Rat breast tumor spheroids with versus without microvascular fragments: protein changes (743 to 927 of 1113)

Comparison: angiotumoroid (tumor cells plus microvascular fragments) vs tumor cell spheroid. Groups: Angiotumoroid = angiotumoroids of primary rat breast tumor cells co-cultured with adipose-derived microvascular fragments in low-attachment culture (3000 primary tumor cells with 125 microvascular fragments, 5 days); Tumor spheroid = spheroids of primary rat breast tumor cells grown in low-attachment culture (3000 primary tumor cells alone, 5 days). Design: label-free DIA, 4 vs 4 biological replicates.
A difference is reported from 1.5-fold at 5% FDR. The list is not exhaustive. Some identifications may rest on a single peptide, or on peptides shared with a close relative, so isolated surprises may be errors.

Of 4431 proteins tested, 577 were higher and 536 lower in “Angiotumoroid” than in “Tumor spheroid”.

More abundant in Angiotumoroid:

| gene | accession | protein | fold change | consistent replicates | q |
| --- | --- | --- | --- | --- | --- |
| ENSRNOG00000063280 | A0A8I6ADQ7 | Ribosomal protein S5 C-terminal domain-containing protein | 1.7× | 4/4 | 0.01 |
| Prxl2a | Q6AXX6 | Peroxiredoxin-like 2A | 1.7× | 4/4 | 0.03 |
| Eftud2 | F1LM66 | 116 kDa U5 small nuclear ribonucleoprotein component | 1.7× | 4/4 | 0.01 |
| Taldo1 | Q9EQS0 | Transaldolase | 1.7× | 4/4 | 0.003 |
| Nmt2 | A0A8I5ZWZ4 | Glycylpeptide N-tetradecanoyltransferase | 1.7× | 4/4 | 0.05 |
| Snrpb2 | B5DEQ4 | Small nuclear ribonucleoprotein polypeptide B2 | 1.7× | 4/4 | 0.03 |
| Pdhb | P49432 | Pyruvate dehydrogenase E1 component subunit beta, mitochondrial | 1.7× | 4/4 | 0.02 |
| M6pr | Q6AY20 | Cation-dependent mannose-6-phosphate receptor | 1.7× | 4/4 | 0.002 |
| Ugp2 | A0A0G2K542 | UTP--glucose-1-phosphate uridylyltransferase | 1.7× | 4/4 | 0.001 |
| Psmb5 | P28075 | Proteasome subunit beta type-5 | 1.7× | 4/4 | 0.01 |
| Hmgcl | P97519 | Hydroxymethylglutaryl-CoA lyase, mitochondrial | 1.7× | 4/4 | 0.02 |
| Agk | D3Z9L0 | Acylglycerol kinase, mitochondrial | 1.7× | 4/4 | 0.005 |
| Sptlc1 | D4A2H2 | Serine palmitoyltransferase 1 | 1.7× | 4/4 | 0.005 |
| Canx | P35565 | Calnexin | 1.7× | 4/4 | 0.001 |
| Gstt3 | A0A8I5ZLR0 | glutathione transferase | 1.7× | 4/4 | 0.006 |
| Fcgrt | P13599 | IgG receptor FcRn large subunit p51 | 1.7× | 4/4 | 0.02 |
| Tmed7 | D3ZTX0 | Transmembrane emp24 domain-containing protein 7 | 1.7× | 4/4 | 0.006 |
| Ap3m1 | P53676 | AP-3 complex subunit mu-1 | 1.7× | 4/4 | 0.008 |
| Etfb | Q68FU3 | Electron transfer flavoprotein subunit beta | 1.7× | 4/4 | 0.002 |
| Mgmt | P24528 | Methylated-DNA--protein-cysteine methyltransferase | 1.7× | 4/4 | 0.02 |
| Rpn1 | P07153 | Dolichyl-diphosphooligosaccharide--protein glycosyltransferase subunit 1 | 1.7× | 4/4 | 0.0008 |
| Mtrex | A0A8I5ZN47 | Mtr4 exosome RNA helicase | 1.7× | 4/4 | 0.04 |
| Immt | Q3KR86 | MICOS complex subunit Mic60 | 1.7× | 4/4 | 0.001 |
| Bola2 | A0A8I6AEV8 | BolA family member 2, pseudogene 1 | 1.7× | 4/4 | 0.002 |
| Lamp1 | P14562 | Lysosome-associated membrane glycoprotein 1 | 1.7× | 4/4 | 0.02 |
| Etfa | P13803 | Electron transfer flavoprotein subunit alpha, mitochondrial | 1.7× | 4/4 | 0.001 |
| Ogdh | Q5XI78 | 2-oxoglutarate dehydrogenase complex component E1 | 1.7× | 4/4 | 0.003 |
| Rhog | Q32PX6 | Ras homolog family member G | 1.7× | 4/4 | 0.002 |
| P4hb | P04785 | Protein disulfide-isomerase | 1.7× | 4/4 | 0.0004 |
| Picalm | O55012 | Phosphatidylinositol-binding clathrin assembly protein | 1.7× | 4/4 | 0.009 |
| Atp5if1 | Q03344 | ATPase inhibitor, mitochondrial | 1.7× | 4/4 | 0.008 |
| Hibch | Q5XIE6 | 3-hydroxyisobutyryl-CoA hydrolase, mitochondrial | 1.7× | 4/4 | 0.05 |
| Sf3a3 | Q4KLI7 | Splicing factor 3a, subunit 3 | 1.7× | 4/4 | 0.02 |
| Rbms1 | Q5PQP1 | RNA-binding motif, single-stranded-interacting protein 1 | 1.7× | 4/4 | 0.006 |
| Dnajc5 | P60905 | DnaJ homolog subfamily C member 5 | 1.7× | 4/4 | 0.03 |
| Pdha1l1 | D4A5G8 | Pyruvate dehydrogenase E1 component subunit alpha | 1.7× | 4/4 | 0.02 |
| Ssr4 | Q07984 | Translocon-associated protein subunit delta | 1.7× | 4/4 | 0.007 |
| Tmem63a | A0A0G2JVY4 | Transmembrane protein 63a | 1.7× | 4/4 | 0.02 |
| Tufm | P85834 | Elongation factor Tu, mitochondrial | 1.7× | 4/4 | 0.001 |
| Atp5mk | Q9JJW3 | ATP synthase F(0) complex subunit k, mitochondrial | 1.7× | 4/4 | 0.009 |
| Nat2 | P50298 | Arylamine N-acetyltransferase 2 | 1.7× | 4/4 | 0.03 |
| Dpagt1 | F7EMK2 | UDP-N-acetylglucosamine--dolichyl-phosphate N-acetylglucosaminephosphotransferase | 1.7× | 4/4 | 0.03 |
| Mtch1 | B0BN30 | Mitochondrial carrier 1 | 1.7× | 4/4 | 0.05 |
| Abi1 | Q9QZM5 | Abl interactor 1 | 1.7× | 4/4 | 0.003 |
| Ssr3 | Q08013 | Translocon-associated protein subunit gamma | 1.7× | 4/4 | 0.006 |
| Brk1 | D3ZUP5 | BRICK1 subunit of SCAR/WAVE actin nucleating complex | 1.7× | 4/4 | 0.002 |
| Hsd17b7 | Q62904 | 3-keto-steroid reductase/17-beta-hydroxysteroid dehydrogenase 7 | 1.7× | 4/4 | 0.03 |
| Fam241b | B0BMZ1 | Family with sequence similarity 241 member B | 1.7× | 4/4 | 0.03 |
| Tmed9 | Q5I0E7 | Transmembrane emp24 domain-containing protein 9 | 1.7× | 4/4 | 0.005 |
| Ttgn1 | P19814 | Trans-Golgi network integral membrane protein TGN38 | 1.7× | 4/4 | 0.006 |
| Comtd1 | D3ZM21 | Catechol-O-methyltransferase domain containing 1 | 1.7× | 4/4 | 0.03 |
| Antxr2 | A0A8I6A282 | Anthrax toxin receptor | 1.7× | 4/4 | 0.003 |
| Krtcap2 | B2RZC9 | Dolichyl-diphosphooligosaccharide--protein glycosyltransferase subunit KCP2 | 1.7× | 4/4 | 0.005 |
| AABR07034928.1 | A0A8I6B1N2 | BolA-like protein 2 pseudogene | 1.7× | 4/4 | 0.01 |
| Clta | P08081 | Clathrin light chain A | 1.7× | 4/4 | 0.001 |
| Uso1 | P41542 | General vesicular transport factor p115 | 1.7× | 4/4 | 0.0005 |
| Gnai3 | P08753 | Guanine nucleotide-binding protein G(i) subunit alpha-3 | 1.7× | 4/4 | 0.001 |
| Pam16 | D3ZZV1 | Presequence translocase associated motor 16 | 1.7× | 4/4 | 0.03 |
| Ostc | B0K025 | Oligosaccharyltransferase complex subunit OSTC | 1.7× | 4/4 | 0.001 |
| Ero1b | A0A8I6A3H1 | Endoplasmic reticulum oxidoreductase 1 beta | 1.7× | 4/4 | 0.03 |
| Slc25a11 | P97700 | Mitochondrial 2-oxoglutarate/malate carrier protein | 1.7× | 4/4 | 0.01 |
| Purb | Q68A21 | Transcriptional regulator protein Pur-beta | 1.7× | 4/4 | 0.002 |
| Tmco1 | Q5I0H4 | Calcium load-activated calcium channel | 1.7× | 4/4 | 0.003 |
| Lamtor1 | Q6P791 | Ragulator complex protein LAMTOR1 | 1.7× | 4/4 | 0.007 |
| Cdipt | P70500 | CDP-diacylglycerol--inositol 3-phosphatidyltransferase | 1.7× | 4/4 | 0.001 |
| Degs1 | Q5XIF5 | Sphingolipid delta(4)-desaturase DES1 | 1.6× | 4/4 | 0.003 |
| Pfn2 | Q9EPC6 | Profilin-2 | 1.6× | 4/4 | 0.05 |
| Os9 | Q5RKH6 | Protein OS-9 | 1.6× | 4/4 | 0.03 |
| Dnpep | A0A8I6A8L3 | Aspartyl aminopeptidase | 1.6× | 4/4 | 0.001 |
| Sf3b6 | A0A8I6AFT8 | Splicing factor 3B, subunit 6 | 1.6× | 4/4 | 0.04 |
| Afg3l1 | A0A8I5ZQ14 | AFG3(ATPase family gene 3)-like 1 (S. cerevisiae) | 1.6× | 4/4 | 0.006 |
| Tmed2 | Q63524 | Transmembrane emp24 domain-containing protein 2 | 1.6× | 4/4 | 0.03 |
| Calr | P18418 | Calreticulin | 1.6× | 4/4 | 0.006 |
| Ddost | Q641Y0 | Dolichyl-diphosphooligosaccharide--protein glycosyltransferase 48 kDa subunit | 1.6× | 4/4 | 0.001 |
| Cstf3 | F1M4W7 | Cleavage stimulation factor subunit 3 | 1.6× | 4/4 | 0.04 |
| Ddx39a | Q5U216 | ATP-dependent RNA helicase DDX39A | 1.6× | 4/4 | 0.02 |
| Timm8b | P62078 | Mitochondrial import inner membrane translocase subunit Tim8 B | 1.6× | 4/4 | 0.03 |
| Uqcrh | Q5M9I5 | Cytochrome b-c1 complex subunit 6, mitochondrial | 1.6× | 4/4 | 0.01 |
| Nucb1 | Q63083 | Nucleobindin-1 | 1.6× | 4/4 | 0.008 |
| U2af2 | A0A8I6A9Y1 | Splicing factor U2AF subunit | 1.6× | 4/4 | 0.04 |
| Chchd2l3 | M0R785 | Coiled-coil-helix-coiled-coil-helix domain containing 2 | 1.6× | 4/4 | 0.003 |
| Ier3ip1 | P85007 | Immediate early response 3-interacting protein 1 | 1.6× | 4/4 | 0.02 |
| Snx9 | A0A8I6GJY7 | Sorting nexin 9 | 1.6× | 4/4 | 0.04 |
| Nckap1 | P55161 | Nck-associated protein 1 | 1.6× | 4/4 | 0.003 |
| Sec63 | A0A0G2JUJ9 | SEC63 homolog, protein translocation regulator | 1.6× | 4/4 | 0.001 |
| Pgrmc1 | P70580 | Membrane-associated progesterone receptor component 1 | 1.6× | 4/4 | 0.02 |
| Hadhb | Q60587 | Trifunctional enzyme subunit beta, mitochondrial | 1.6× | 4/4 | 0.04 |
| Dnajc25 | Q5BJW9 | DnaJ homolog subfamily C member 25 | 1.6× | 4/4 | 0.03 |
| Fabp5 | P55053 | Fatty acid-binding protein 5 | 1.6× | 4/4 | 0.002 |
| Nipsnap1 | G3V728 | Nipsnap homolog 1 | 1.6× | 4/4 | 0.01 |
| Vkorc1l1 | Q6TEK3 | Vitamin K epoxide reductase complex subunit 1-like protein 1 | 1.6× | 4/4 | 0.005 |
| Ncl | P13383 | Nucleolin | 1.6× | 4/4 | 0.007 |
| Rpn2 | P25235 | Dolichyl-diphosphooligosaccharide--protein glycosyltransferase subunit 2 | 1.6× | 4/4 | 0.003 |

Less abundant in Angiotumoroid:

| gene name | accession | protein | fold change | consistent replicates | q |
| --- | --- | --- | --- | --- | --- |
| Pygo2 | B5DFG8 | Pygopus family PHD finger 2 | 1.9× | 4/4 | 0.03 |
| Gtf2e1 | G3V992 | General transcription factor IIE subunit 1 | 1.9× | 4/4 | 0.01 |
| Ckap5 | A0A8I6ALB1 | Cytoskeleton associated protein 5 | 1.9× | 4/4 | 0.009 |
| Stk3 | O54748 | Serine/threonine-protein kinase 3 | 1.9× | 4/4 | 0.006 |
| Pomgnt1 | Q5XIN7 | Protein O-linked-mannose beta-1,2-N-acetylglucosaminyltransferase 1 | 1.9× | 4/4 | 0.0006 |
| Dhrs4 | Q8VID1 | Dehydrogenase/reductase SDR family member 4 | 1.9× | 4/4 | 0.03 |
| Clcc1 | Q9WU61 | Chloride channel CLIC-like protein 1 | 1.9× | 4/4 | 0.007 |
| Cttnbp2nl | D4A8X8 | CTTNBP2 N-terminal like | 1.9× | 4/4 | 0.03 |
| Camk2g | P11730 | Calcium/calmodulin-dependent protein kinase type II subunit gamma | 1.9× | 4/4 | 0.004 |
| P4ha1 | P54001 | Prolyl 4-hydroxylase subunit alpha-1 | 1.9× | 4/4 | 0.04 |
| Minpp1 | O35217 | Multiple inositol polyphosphate phosphatase 1 | 1.9× | 4/4 | 0.02 |
| Chst12 | Q498S0 | Carbohydrate sulfotransferase | 1.9× | 4/4 | 0.009 |
| Trmt5 | A0A0G2JU45 | tRNA (guanine(37)-N1)-methyltransferase | 1.9× | 4/4 | 0.009 |
| Pin4 | M0RCP9 | Peptidyl-prolyl cis-trans isomerase | 1.9× | 4/4 | 0.003 |
| Man2a1 | P28494 | Alpha-mannosidase 2 | 1.9× | 4/4 | 0.02 |
| Appl1 | D3ZWA8 | Adaptor protein, phosphotyrosine interacting with PH domain and leucine zipper 1 | 1.9× | 4/4 | 0.002 |
| Ncs1 | P62168 | Neuronal calcium sensor 1 | 1.9× | 4/4 | 0.01 |
| Tor1aip2 | Q6P752 | Torsin-1A-interacting protein 2 | 1.9× | 4/4 | 0.001 |
| Cacybp | Q6AYK6 | Calcyclin-binding protein | 1.9× | 4/4 | 0.001 |
| Mmut | D3ZKG1 | Methylmalonyl-CoA mutase, mitochondrial | 1.8× | 4/4 | 0.004 |
| Gnao1 | P59215 | Guanine nucleotide-binding protein G(o) subunit alpha | 1.8× | 4/4 | 0.008 |
| Aco2 | Q9ER34 | Aconitate hydratase, mitochondrial | 1.8× | 4/4 | 0.003 |
| Mapre2 | Q3B8Q0 | Microtubule-associated protein RP/EB family member 2 | 1.8× | 4/4 | 0.02 |
| Tpmt | Q9Z0T0 | Thiopurine S-methyltransferase | 1.8× | 4/4 | 0.01 |
| Git2 | Q66H91 | ARF GTPase-activating protein GIT2 | 1.8× | 4/4 | 0.01 |
| Aco1 | Q63270 | Cytoplasmic aconitate hydratase | 1.8× | 4/4 | 0.0003 |
| Rcn2 | Q62703 | Reticulocalbin-2 | 1.8× | 4/4 | 0.0008 |
| Ro60 | D3ZRN5 | Ro60, Y RNA binding protein | 1.8× | 4/4 | 0.0006 |
| Larp4b | D3ZF45 | La ribonucleoprotein 4B | 1.8× | 4/4 | 0.03 |
| Gnb4 | O35353 | Guanine nucleotide-binding protein subunit beta-4 | 1.8× | 4/4 | 0.02 |
| Mthfd1 | P27653 | C-1-tetrahydrofolate synthase, cytoplasmic | 1.8× | 4/4 | 0.003 |
| Pofut1 | Q6EV70 | GDP-fucose protein O-fucosyltransferase 1 | 1.8× | 4/4 | 0.002 |
| Igf2bp2 | D3ZWZ6 | Insulin-like growth factor 2 mRNA binding protein 2 | 1.8× | 4/4 | 0.006 |
| Ptpn1 | P20417 | Tyrosine-protein phosphatase non-receptor type 1 | 1.8× | 4/4 | 0.001 |
| Cps1 | P07756 | Carbamoyl-phosphate synthase [ammonia], mitochondrial | 1.8× | 3/3 | 0.03 |
| Prune1 | Q6AYG3 | Exopolyphosphatase PRUNE1 | 1.8× | 4/4 | 0.03 |
| Ptpn9 | Q641Z2 | Tyrosine-protein phosphatase non-receptor type 9 | 1.8× | 4/4 | 0.002 |
| Hint3 | Q8K3P7 | Adenosine 5'-monophosphoramidase HINT3 | 1.8× | 4/4 | 0.01 |
| Srm | Q99MI5 | Spermidine synthase | 1.8× | 4/4 | 0.001 |
| Col6a3 | A0A8I6AHL9 | Collagen type VI alpha 3 chain | 1.8× | 4/4 | 0.04 |
| Nudt14 | D4A1D4 | Nudix hydrolase 14 | 1.8× | 4/4 | 0.05 |
| Prorsd1 | B2RZA5 | PrdX deacylase domain-containing protein 1 | 1.8× | 2/2 | 0.04 |
| Egln1 | P59722 | Egl nine homolog 1 | 1.8× | 3/3 | 0.02 |
| Nmral1 | P86172 | NmrA-like family domain-containing protein 1 | 1.8× | 4/4 | 0.003 |
| Klc1 | P37285 | Kinesin light chain 1 | 1.8× | 4/4 | 0.004 |
| Sqor | B0BMT9 | Sulfide quinone oxidoreductase | 1.8× | 4/4 | 0.003 |
| Cdc123 | Q62834 | Translation initiation factor eIF2 assembly protein | 1.8× | 4/4 | 0.03 |
| Prkra | Q4V8C7 | Interferon-inducible double-stranded RNA-dependent protein kinase activator A | 1.8× | 4/4 | 0.002 |
| Elmo2 | G3V982 | Engulfment and cell motility 2 | 1.8× | 4/4 | 0.02 |
| Nt5c2 | D3ZMY7 | Cytosolic purine 5'-nucleotidase | 1.8× | 4/4 | 0.03 |
| Nek9 | A0A8I6AQL7 | NIMA-related kinase 9 | 1.8× | 4/4 | 0.02 |
| Pex19 | Q9QYU1 | Peroxisomal biogenesis factor 19 | 1.8× | 4/4 | 0.03 |
| Plcg1 | P10686 | 1-phosphatidylinositol 4,5-bisphosphate phosphodiesterase gamma-1 | 1.8× | 4/4 | 0.04 |
| Rcn1 | D3ZUB0 | Reticulocalbin 1 | 1.8× | 4/4 | 0.0003 |
| Eif2b3 | P70541 | Translation initiation factor eIF2B subunit gamma | 1.8× | 4/4 | 0.0008 |
| Snx27 | Q8K4V4 | Sorting nexin-27 | 1.8× | 4/4 | 0.004 |
| Rig1 | D4ADT5 | RNA helicase | 1.8× | 4/4 | 0.02 |
| Sh3bgrl3 | B2RZ27 | SH3 domain-binding glutamic acid-rich-like protein 3 | 1.8× | 4/4 | 0.005 |
| Sik3 | M0RD40 | non-specific serine/threonine protein kinase | 1.8× | 4/4 | 0.002 |
| Timp2 | P30121 | Metalloproteinase inhibitor 2 | 1.8× | 4/4 | 0.01 |
| Kif3b | D3ZI07 | Kinesin-like protein | 1.8× | 3/3 | 0.04 |
| Prkaa1 | P54645 | 5'-AMP-activated protein kinase catalytic subunit alpha-1 | 1.8× | 4/4 | 0.001 |
| Csk | P32577 | Tyrosine-protein kinase CSK | 1.8× | 4/4 | 0.006 |
| Prkacb | P68182 | cAMP-dependent protein kinase catalytic subunit beta | 1.8× | 4/4 | 0.006 |
| Col2a1 | P05539 | Collagen alpha-1(II) chain | 1.8× | 4/4 | 0.02 |
| Cndp2 | Q6Q0N1 | Cytosolic non-specific dipeptidase | 1.8× | 4/4 | 0.001 |
| Ndufb10 | D4A0T0 | NADH dehydrogenase [ubiquinone] 1 beta subcomplex subunit 10 | 1.8× | 4/4 | 0.002 |
| Cox5a | P11240 | Cytochrome c oxidase subunit 5A, mitochondrial | 1.8× | 4/4 | 0.007 |
| Stambpl1 | M0RA63 | STAM binding protein-like 1 | 1.8× | 3/3 | 0.04 |
| Ctif | D3ZD47 | CBP80/20-dependent translation initiation factor | 1.8× | 4/4 | 0.02 |
| Ipo9 | D4A857 | Importin 9 | 1.7× | 4/4 | 0.007 |
| Sgpp1 | Q99P55 | Sphingosine-1-phosphate phosphatase 1 | 1.7× | 4/4 | 0.008 |
| Hmbs | P19356 | Porphobilinogen deaminase | 1.7× | 4/4 | 0.01 |
| Galk1 | A0A8I6ARU6 | Galactokinase 1 | 1.7× | 4/4 | 0.02 |
| Arhgef2 | Q5FVC2 | Rho guanine nucleotide exchange factor 2 | 1.7× | 4/4 | 0.03 |
| Ppp1r12a | Q10728 | Protein phosphatase 1 regulatory subunit 12A | 1.7× | 4/4 | 0.003 |
| Git1 | Q9Z272 | ARF GTPase-activating protein GIT1 | 1.7× | 4/4 | 0.005 |
| Arfrp1 | Q63055 | ADP-ribosylation factor-related protein 1 | 1.7× | 4/4 | 0.05 |
| Bzw2 | Q9WTT7 | eIF5-mimic protein 1 | 1.7× | 4/4 | 0.002 |
| Nmes1 | Q5RK28 | Normal mucosa of esophagus-specific gene 1 protein | 1.7× | 4/4 | 0.01 |
| Akr7a2 | Q8CG45 | Aflatoxin B1 aldehyde reductase member 2 | 1.7× | 4/4 | 0.001 |
| Ptk2 | O35346 | Focal adhesion kinase 1 | 1.7× | 4/4 | 0.05 |
| Pld1 | P70496 | Phospholipase D1 | 1.7× | 4/4 | 0.01 |
| Tmlhe | Q91ZW6 | Trimethyllysine dioxygenase, mitochondrial | 1.7× | 4/4 | 0.03 |
| Gtf2f2 | Q01750 | General transcription factor IIF subunit 2 | 1.7× | 4/4 | 0.03 |
| Wdr6 | Q5XFW6 | tRNA (34-2'-O)-methyltransferase regulator WDR6 | 1.7× | 4/4 | 0.009 |
| Gtf2i | Q5U2Y1 | General transcription factor II-I | 1.7× | 4/4 | 0.03 |
| Qsox2 | D3ZP13 | Sulfhydryl oxidase | 1.7× | 4/4 | 0.02 |
| Mtap | A0A0G2K583 | S-methyl-5'-thioadenosine phosphorylase | 1.7× | 4/4 | 0.002 |
| Cox7a2l | A0A8I6AAY1 | Cytochrome c oxidase subunit 7A2 like | 1.7× | 4/4 | 0.03 |
| Edf1 | P69736 | Endothelial differentiation-related factor 1 | 1.7× | 4/4 | 0.008 |
| Trappc5 | B0BNE3 | Trafficking protein particle complex subunit 5 | 1.7× | 3/3 | 0.03 |